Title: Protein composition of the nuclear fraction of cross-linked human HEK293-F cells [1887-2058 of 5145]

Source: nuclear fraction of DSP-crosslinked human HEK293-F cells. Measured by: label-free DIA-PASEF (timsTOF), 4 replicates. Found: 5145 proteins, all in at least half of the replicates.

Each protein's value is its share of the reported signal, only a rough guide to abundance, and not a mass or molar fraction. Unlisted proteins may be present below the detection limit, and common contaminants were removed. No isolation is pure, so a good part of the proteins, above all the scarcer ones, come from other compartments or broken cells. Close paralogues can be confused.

Gene	Amount (ppm)	Detected in	Known location
SELENOH	51	4/4	
ZNF148	51	4/4	nucleus
RPS27L	51	4/4	
PHF8	51	4/4	
TAF4	51	4/4	nucleus
MORC4	51	4/4	nucleus
MYC	51	4/4	nucleus and nucleoplasm
ATP5MG	51	4/4	mitochondrion
RPS15	51	4/4	cytoplasm
PSMD9	51	4/4	
CAMK2D	51	4/4	cell membrane and sarcolemma
EP300	51	4/4	cytoplasm and nucleus
XPC	51	4/4	nucleus and chromosome
USO1	51	4/4	cytoplasm and cytosol
HIC2	51	4/4	nucleus
MIA3	50	4/4	endoplasmic reticulum
ZFPL1	50	4/4	Golgi
PDHA1	50	4/4	mitochondrion
RPP14	50	4/4	nucleus and nucleolus
MED8	50	4/4	nucleus
EIF3H	50	4/4	cytoplasm
EDF1	50	4/4	cytoplasm and nucleus
DNAJA2	50	4/4	membrane
METAP1	50	4/4	cytoplasm
TFAP2A	50	4/4	nucleus
HUWE1	50	4/4	cytoplasm and nucleus
PCID2	50	4/4	cytoplasm and nucleus
ACTR10	50	4/4	cytoplasm and cytoskeleton
SIN3B	50	4/4	nucleus
GINS3	50	4/4	nucleus and chromosome
SUPT3H	50	4/4	nucleus
ESRRA	50	4/4	nucleus and cytoplasm
SNTB2	50	4/4	membrane and cytoplasmic vesicle
ATP5F1C	50	4/4	mitochondrion
CDC23	50	4/4	
VPS72	50	4/4	nucleus
PAPSS2	50	4/4	
CUX1	49	4/4	
CISD2	49	4/4	endoplasmic reticulum and mitochondrion
FBXO3	49	4/4	nucleus
SRI	49	4/4	
PTPN1	49	4/4	endoplasmic reticulum
EMC3	49	4/4	endoplasmic reticulum
THAP11	49	4/4	nucleus and cytoplasm
DDX31	49	4/4	nucleus and nucleolus
MOV10	49	4/4	cytoplasm and p-body
SNX5	49	4/4	endosome and early endosome
PIAS3	49	4/4	cytoplasm and nucleus
ARL6IP4	49	4/4	
SEC11A	49	4/4	endoplasmic reticulum
HDGF	49	4/4	nucleus and cytoplasm
SEC23IP	49	4/4	cytoplasmic vesicle and copii-coated vesicle membrane
REPIN1	49	4/4	nucleus and cytoplasm
DSN1	49	4/4	nucleus and chromosome
HSD17B10	49	4/4	mitochondrion
CCDC124	49	4/4	cytoplasm and cytoskeleton
C9orf78	49	4/4	nucleus and chromosome
ZNF362	49	4/4	nucleus
MTF2	49	4/4	nucleus
INTS10	49	4/4	nucleus
EI24	49	4/4	nucleus and cytoplasm
MRPL15	49	4/4	mitochondrion
MRPL1	49	4/4	mitochondrion
USP5	49	4/4	cytoplasm and stress granule
DHX38	49	4/4	nucleus
MTX1	48	4/4	membrane and mitochondrion
VARS1	48	4/4	
ATAD2	48	4/4	nucleus
RCN2	48	4/4	endoplasmic reticulum
KIN	48	4/4	nucleus and cytoplasm
AFF1	48	4/4	nucleus
PDCD2L	48	4/4	
STT3A	48	4/4	endoplasmic reticulum
USP15	48	4/4	cytoplasm and nucleus
STX5	48	4/4	endoplasmic reticulum and Golgi
NANS	48	4/4	
SHMT2	48	4/4	mitochondrion and cytoplasm
LARP1	48	4/4	cytoplasm and cytoplasmic granule
SLC25A1	48	4/4	mitochondrion
NEMP1	48	4/4	nucleus
SNX27	48	4/4	early endosome membrane and cytoplasm
PIAS1	48	4/4	nucleus and pml body
MPPED2	48	4/4	
RALA	48	4/4	cell membrane and cleavage furrow
HK1	48	4/4	mitochondrion and cytoplasm
GMNN	48	4/4	cytoplasm and nucleus
PDHB	48	4/4	mitochondrion
PPP1R9B	48	4/4	cytoplasm and cytoskeleton
ATP5MF-PTCD1	48	4/4	
ANXA5	48	4/4	
RBX1	48	4/4	cytoplasm and nucleus
POLR3C	47	4/4	nucleus
GRSF1	47	4/4	mitochondrion and cytoplasm
TLN1	47	4/4	cell projection and ruffle membrane
GART	47	4/4	
SEC23B	47	4/4	cytoplasmic vesicle and copii-coated vesicle membrane
MPHOSPH6	47	4/4	nucleus and nucleolus
FIZ1	47	4/4	cytoplasm and nucleus
MAK16	47	4/4	nucleus and nucleolus
HOMEZ	47	4/4	nucleus
OCIAD1	47	4/4	endosome
MORF4L1	47	4/4	
VRK3	47	4/4	nucleus and cytoplasm
MECOM	47	4/4	nucleus and cytoplasm
RECQL5	47	4/4	nucleus and nucleoplasm
FAM76A	47	4/4	
ARID2	47	4/4	nucleus
SCFD1	47	4/4	cytoplasm and endoplasmic reticulum
CSNK1E	47	4/4	cytoplasm and nucleus
WDR76	47	4/4	
DPYSL2	47	4/4	
LTA4H	47	4/4	cytoplasm
COPS7A	47	4/4	cytoplasm and nucleus
CYB5R3	47	4/4	endoplasmic reticulum and mitochondrion
MRPL41	47	4/4	mitochondrion
LRRC40	47	4/4	
SAP30	47	4/4	nucleus
STAT3	47	4/4	cytoplasm and nucleus
NSMCE3	46	4/4	cytoplasm and nucleus
NDUFB7	46	3/4	mitochondrion
NAP1L4	46	4/4	nucleus and cytoplasm
MSI2	46	4/4	cytoplasm
GNA13	46	4/4	cell membrane and melanosome
VPS29	46	4/4	cytoplasm and membrane
DYNLT1	46	4/4	Golgi and cytoplasm
WDR46	46	4/4	nucleus and nucleolus
AP3B1	46	4/4	cytoplasmic vesicle and clathrin-coated vesicle membrane
TTLL12	46	4/4	cytoplasm and midbody
AHDC1	46	4/4	nucleus and chromosome
PSMB7	46	4/4	cytoplasm and nucleus
WDR75	46	4/4	nucleus and nucleolus
MCRS1	46	4/4	nucleus and nucleolus
UFD1	46	4/4	nucleus and cytoplasm
CDK5	46	4/4	cytoplasm and nucleus
TADA2B	46	4/4	nucleus
BUD23	46	4/4	nucleus and nucleoplasm
POLR3F	46	4/4	nucleus
SPCS3	46	4/4	endoplasmic reticulum
GOLGA5	46	4/4	Golgi
WASF2	46	4/4	cytoplasm and cytoskeleton
POLE2	46	4/4	nucleus
COX20	46	4/4	mitochondrion
INTS9	46	4/4	nucleus and cytoplasm
BAX	45	4/4	mitochondrion and cytoplasm
MRPS22	45	4/4	mitochondrion
ASH1L	45	4/4	nucleus and cell junction
PHF10	45	4/4	nucleus
ZNF428	45	4/4	
MBD1	45	4/4	
MRPL3	45	4/4	mitochondrion
PDCD7	45	4/4	nucleus
RABL3	45	4/4	
KIAA2013	45	4/4	membrane
UBE2S	45	4/4	
SOX11	45	4/4	nucleus
NOMO1	45	4/4	endoplasmic reticulum
NHERF1	45	4/4	cytoplasm and apical cell membrane
ELL	45	4/4	nucleus and cajal body
UTP11	45	4/4	nucleus and nucleolus
TJP1	45	4/4	
MRPS33	45	4/4	mitochondrion
PPFIA1	45	4/4	cytoplasm and cell cortex
TECR	45	4/4	endoplasmic reticulum
HMG20B	45	4/4	nucleus and chromosome
ESD	45	4/4	cytoplasm and cytoplasmic vesicle
MAVS	45	4/4	mitochondrion and peroxisome
ZIC2	45	4/4	nucleus and cytoplasm
MNAT1	45	4/4	nucleus
DYNC1I2	45	4/4	cytoplasm and cytoskeleton
POLR3D	45	4/4	nucleus
CKAP5	45	4/4	cytoplasm and cytoskeleton
GTF2H4	45	4/4	nucleus